**plsY (Glycerol-3-phosphate acyltransferase), Staphylococcus aureus [Q2FYS6]**

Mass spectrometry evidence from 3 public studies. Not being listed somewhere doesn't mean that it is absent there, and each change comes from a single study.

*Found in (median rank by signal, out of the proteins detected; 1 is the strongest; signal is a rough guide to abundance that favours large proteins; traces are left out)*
- cultured cells: #910 of 1400 (1 study)

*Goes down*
- crizotinib (0.5x MIC, 1 h) vs untreated — S. aureus Newman cultured in TSB — 1.6-fold (n=3)
- A549 cell infection environment vs TSB medium — ciprofloxacin-resistant Staphylococcus aureus (strain NCTC 8325 background) — 1.6-fold (n=3)
- 3.13 µM I16 vs DMSO, stationary phase — Staphylococcus aureus NCTC 8325 cultures in stationary growth phase — 2-fold (n=3)